# Glycine N-acyltransferase-like protein (Gm4952) in Mus musculus

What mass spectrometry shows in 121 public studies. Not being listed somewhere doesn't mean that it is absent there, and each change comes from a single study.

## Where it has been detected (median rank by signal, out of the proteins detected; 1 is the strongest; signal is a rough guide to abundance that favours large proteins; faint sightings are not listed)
- hepatocytes | no. 200 of 3900 (5 studies, 140 to 1200)
- liver | no. 370 of 4300 (94 studies, middle half 290 to 610)
- primary hepatocytes | no. 770 of 4900 (2 studies, 520 to 1000)
- kidney tubules | no. 1600 of 6100 (2 studies, 1500 to 1700)
- kidney | no. 2100 of 6000 (9 studies, middle half 1800 to 2300)
- astrocytes | no. 3300 of 6100 (1 study)
- liver sinusoidal endothelial cells | no. 3700 of 6500 (1 study)
- kidney glomerulus | no. 4300 of 8800 (1 study)
- subcutaneous adipose tissue | no. 4500 of 8700 (1 study)
- visceral adipose tissue | no. 5500 of 8700 (1 study)

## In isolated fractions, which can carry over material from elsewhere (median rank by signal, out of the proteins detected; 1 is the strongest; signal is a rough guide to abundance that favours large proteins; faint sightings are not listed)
- primary hepatocytes, insoluble fraction | no. 130 of 2200 (1 study)
- liver, cytoplasm | no. 250 of 6600 (1 study)
- liver, mitochondria | no. 150 of 1800 (8 studies, middle half 100 to 240)
- liver, nuclear extract | no. 560 of 6500 (1 study)
- liver, extracellular vesicles | no. 360 of 1400 (1 study)
- liver, membranes | no. 780 of 3500 (1 study)

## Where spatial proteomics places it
- mitochondrion | liver

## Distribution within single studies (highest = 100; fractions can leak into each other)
- liver 100, brain 10, kidney 10
- liver 100, kidney 25, brain 22
- liver 100, kidney 60

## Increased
- NPLC0393 vs no NPLC0393, both with CCl4, in liver of male C57BL/6 mice: 1.8x (n=3)
- IMT vs vehicle, both on a chow diet, in liver tissue of adult male C57BL/6N mice on a chow diet: 1.8x (n=3)
- IMT vs vehicle, both on a high-fat diet, in liver tissue of adult male C57BL/6N mice on a high-fat diet: 2.3x (n=3)
- IMT vs vehicle, both on a chow diet, in ultrapure mitochondria isolated from liver of adult male C57BL/6N mice on a chow diet: 2.2x (n=3)
- IMT vs vehicle, both on a high-fat diet, in ultrapure mitochondria isolated from liver of adult male C57BL/6N mice on a high-fat diet: 2.3x (n=3)
- lanifibranor (30 mg/kg, 21 days) vs vehicle, in liver of female Lal-/- (lysosomal acid lipase-deficient) mice: 3.2x (n=4)
- 24 h 2D culture of primary hepatocytes vs whole liver, in primary hepatocytes isolated from liver of adult male C57BL/6NTac mice and 2D-cultured vs liver of adult male C57BL/6NTac mice: 2.2x (n=8)

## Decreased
- unilateral ureteral obstruction vs sham operation, in kidney of adult mice: quantified only in Sham (n=5)
- DEN-induced tumor vs saline-treated liver, in mitochondria isolated from liver of adult C3H/HeJ mice: 2x (n=8)
- DEN-induced tumor vs nontumor tissue of DEN-treated mice, in mitochondria isolated from liver of adult C3H/HeJ mice: 2.6x (n=9)
- Apc/Smad4 intestinal cancer cachexia vs wild-type littermates, females, in liver of C57BL/6N-background mice: 1.5x (n=2)
- Apc/Smad4 intestinal cancer cachexia vs wild-type littermates, males, in liver of C57BL/6N-background mice: 1.5x (n=2)
- SEKI melanoma xenograft cachexia vs tumour-free controls, females, in liver of BALB/c nude mice: 1.7x (n=2)
- Fbxl4 knockout vs wild type, in liver of 1-year-old mice: 1.5x (n=3)
- CCl4 vs olive oil control, in liver of male C57BL/6 mice: 1.9x (n=3)
- NRF1 knockout vs control, in liver of adult C57BL/6 mice: 2.7x (n=12)
- 4 weeks vs 1 week of age, in liver of C57BL/6J mice: 1.6x (n=10)
- hepatocyte Tsc1 knockout vs wild type, in livers of adult female mice after 24 h fasting: 1.3x (n=4)
- hepatocyte Tsc1 knockout with RagA GTP vs wild type, in livers of adult female mice after 24 h fasting: 2.1x (n=4)
- advanced NASH (fibrotic) vs normal, in liver of mice: 1.7x (n=8)
- liver-specific Lonp1 knockout vs wild type, in liver of mice: 2x (n=3)
- hepatocyte-specific Atg7 knockout vs control, in cytoplasmic fraction of livers from 3-month-old C57BL/6 mice: 2.2x
- hepatocyte Atg7 knockout with p62 S351A vs control, in cytoplasmic fraction of livers from 3-month-old C57BL/6 mice: 2x
- long-acting glucagon analogue vs vehicle, chow diet, in liver of mice: 2.1x (n=4)

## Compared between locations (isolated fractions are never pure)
- kidney vs liver, ZT4, in Mus musculus nuclear extract: 20x lower (n=3)
- kidney vs liver, ZT7, in Mus musculus nuclear extract: 16x lower (n=3)
- kidney vs liver, ZT10, in Mus musculus nuclear extract: 63x lower (n=3)
- lobule layer 8 vs lobule layer 1, in hepatocytes sorted by CD73 and E-cadherin from mouse liver: 1.5x higher (n=5)
- liver vs brain, in Mus musculus: 9.6x higher (n=2)
- pericentric heterochromatin vs whole nuclei, liver, in Mus musculus liver: quantified only in liver nuclei (n=3)
- liver vs brain, in Mus musculus: 4.6x higher (n=2)
- lung vs liver, in Mus musculus membranes: quantified only in Liver untreated (n=3)
- lung vs liver, ZT7, in Mus musculus nuclear extract: quantified only in Liver ZT7 (n=3)
- lung vs liver, ZT10, in Mus musculus nuclear extract: quantified only in Liver ZT10 (n=3)